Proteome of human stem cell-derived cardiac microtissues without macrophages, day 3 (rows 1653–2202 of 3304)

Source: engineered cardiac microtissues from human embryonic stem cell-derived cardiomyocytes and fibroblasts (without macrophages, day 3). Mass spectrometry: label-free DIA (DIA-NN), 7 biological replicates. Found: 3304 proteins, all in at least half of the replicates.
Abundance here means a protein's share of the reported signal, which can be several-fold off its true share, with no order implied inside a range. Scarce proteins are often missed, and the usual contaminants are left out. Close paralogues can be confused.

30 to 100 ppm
AARS2
AARSD1
ABCB7
ABCC1
ABCF3
ABLIM1
ACACA
ACO1
ACOX1
ACOX3
ACSS2
ADA
ADAM10
ADAR
ADD2
ADPGK
ADSL
ADSS2
AGRN
AGT
AHCYL1
AIP
AKAP12
ALCAM
ALDH16A1
ALYREF
ANP32E
AP1M1
AP3D1
AP3M1
APRT
ARF5
ARFGAP2
ARFGEF2
ARHGEF2
ARHGEF7
ARL8A
ARMC1
ARMCX1
ARSB
ATG3
ATOX1
ATP1A2
ATXN10
BACC1
BCL2L13
BDH1
BDH2
BMP1
BPNT1
BRIX1
BTD
BYSL
C12orf57
CAB39L
CAMK2B
CAMSAP3
CAPG
CAPRIN1
CARS2
CASP3
CAST
CAVIN3
CBR4
CBX5
CCAR1
CCDC141
CCDC80
CD9
CDC37
CELF2
CHCHD6
CHMP5
CHP1
CIAO2B
CIAPIN1
CKAP5
CLNS1A
CLPTM1L
CLPX
CLUH
CNN3
CNPY2
COA3
COASY
COL2A1
COL5A2
COL8A1
COPS2
COPS4
CORO6
COX6A1
CPQ
CPSF3
CRAT
CRELD1
CSNK2A2
CSTB
CTSA
CUL1
CUL4A
CXADR
CYRIB
DAG1
DBNL
DDAH1
DDX46
DDX50
DHRS7B
DHTKD1
DHX30
DIABLO
DIS3
DLG1
DNAJB4
DNAJC7
DNASE2
DNMT3A
DNPH1
DOCK11
DPM3
DPP7
DRG1
DRG2
DUSP23
DYNC1I2
ECE1
EDC4
EEFSEC
EIF1AX
EIF2AK2
EIF2B4
EIF2B5
EIF3G
EIF3J
EIF3K
EIF3M
EIF4B
EIF4E
EIF4G1
ELMOD2
ELOC
ELP3
EMC2
EMC4
EMC8
EMILIN1
EML4
ENDOG
ENO2
ERH
ERMP1
EXOC2
EXOC7
F11R
FAM98A
FAM98B
FARP1
FASTKD5
FBLN1
FUCA1
FXR2
G3BP2
GALK1
GALNT2
GAR1
GBF1
GCAT
GET4
GFUS
GGCX
GHITM
GLUL
GMFB
GNA13
GNAI1
GNL3
GOLIM4
GPX4
GRN
GSPT1
GSS
GSTM1
GSTM2
GSTT2/GSTT2B
GYG1
H2AC21
HAGH
HAT1
HDDC2
HDGFL2
HDHD2
HEBP1
HEBP2
HMOX1
HNRNPLL
HPRT1
HSPB3
HTATSF1
HTRA2
ICAM1
IDI1
IFT27
IK
IKBIP
IPO4
IPO9
IRF2BPL
IRGQ
IST1
ITGA3
ITGB5
JPT2
KDM1A
KLHL41
KPNA4
KYAT3
LAMA4
LAMA5
LAMTOR2
LARS2
LAS1L
LBR
LDLR
LEMD2
LEMD3
LGALS3
LIG3
LMCD1
LPCAT4
LTBP1
LYPLA2
LYPLAL1
LYRM7
MAIP1
MAN2B1
MAOA
MAOB
MAP1A
MAP2K2
MAP2K3
MARCHF5
MAT2B
MCCC1
MCM2
MCM6
MFF
MGP
MINPP1
MIX23
MLIP
MMAB
MMRN2
MOB4
MOXD1
MPI
MPST
MRC2
MRPL11
MRPL24
MRPL28
MRPL41
MRPL43
MRPL49
MRPL55
MRPL9
MRPS12
MRPS14
MRPS16
MRPS18B
MRPS21
MRPS24
MRPS31
MRPS7
MSH6
MSI2
MTAP
MTARC2
MTIF2
MTX1
MVD
MYBBP1A
MYEF2
MYG1
MYO1D
NADK2
NANS
NARS2
NAT10
NAXE
NBAS
NCKAP1
NDRG1
NDRG3
NDUFA6
NDUFA7
NDUFAF3
NDUFB5
NDUFB7
NDUFV3
NEK9
NFU1
NHLRC2
NIPSNAP3B
NIT1
NIT2
NMT1
NOL9
NPC1
NPLOC4
NRBP1
NRDC
NSUN2
NTMT1
NUBP1
NUDT19
NUDT2
NUP107
NUP155
NUP205
NUP98
OAT
OSBP
P3H1
P3H4
PAIP1
PAK2
PARVA
PAXBP1
PCNA
PCYT1A
PDAP1
PDCD10
PDCD4
PDCD6
PDE6D
PDK2
PDPR
PEF1
PES1
PFDN1
PFDN2
PFDN4
PFDN6
PGAM2
PGAM5
PGP
PHPT1
PI4K2A
PIGT
PIP4P1
PIP4P2
PITRM1
PLIN2
PMVK
PNPO
PNPT1
POFUT1
POPDC1
PPIH
PPIL1
PPM1A
PPP1CA
PPP1R14C
PPP2R2A
PPP2R5A
PPP2R5D
PPP4R1
PPP5C
PRKAA1
PRKAG2
PRKAR2B
PRKCA
PRKRA
PRMT5
PROCR
PRPF6
PRPSAP2
PRUNE1
PSAT1
PSMB5
PSMD4
PSME2
PTBP2
PTDSS2
PTGES2
PTGR1
PTPN1
PTRH2
PUF60
PVR
PYCR2
RAB1A
RAB23
RAB24
RAB27A
RAB31
RAB5A
RAB8A
RAD50
RAE1
RAI14
RALB
RAP1GDS1
RAP2B
RAP2C
RBFOX2
RBM12
RBP1
RCN2
RCN3
RECQL
REEP5
RER1
RFTN1
RIC8A
RPA2
RPA3
RPF2
RPRD1B
RRAGC
RRP12
RSU1
RTCA
RTL8C
S100A16
SART3
SBDS
SCAMP1
SCAMP2
SCARB1
SCRIB
SDF4
SEC24D
SELENON
SEPTIN10
SEPTIN8
SERPINB9
SF1
SF3B4
SGPL1
SH3GLB1
SH3PXD2B
SIRT3
SKIC3
SKIC8
SLC12A4
SLC16A3
SLC17A5
SLC1A4
SLC1A5
SLC27A4
SLC27A6
SLK
SMARCA4
SMARCC2
SMARCE1
SMC1A
SMC3
SMPD1
SMU1
SNRPA
SNX12
SNX18
SNX9
SPAG9
SPNS1
SPOCK1
SPPL2A
SQLE
SRL
SRP54
SRP68
SRP72
SRR
SRRM2
SRSF4
SRSF5
SSBP1
STAT5B
STRN
STRN4
STUB1
STX12
STXBP2
STXBP3
SUN1
SURF1
SYNJ2BP
SYNM
TACO1
TAMM41
TANC2
TAX1BP3
TCERG1
TES
TEX10
TFG
TGFB1I1
TIAL1
TIGAR
TJP1
TM7SF2
TMEM205
TMT1A
TMTC3
TNKS1BP1
TOLLIP
TP53I11
TPP2
TRAPPC3
TRIM25
TRIOBP
TRMT112
TSFM
TSN
TTLL12
UBA6
UBE2D3/UBE2D2
UBE2E3/UBE2E2
UBE2I
UBE2K
UBE3A
UBQLN1
UBR4
UBTF
UBXN6
UFC1
UQCC1
UQCC2
UROD
USP10
USP15
USP28
USP7
USP9X
VAPB
VAT1L
VBP1
VCAM1
VKORC1L1
VTI1B
VWA8
XPO7
YAP1
YARS2
YBX3
YKT6
ZCCHC3
ZNF326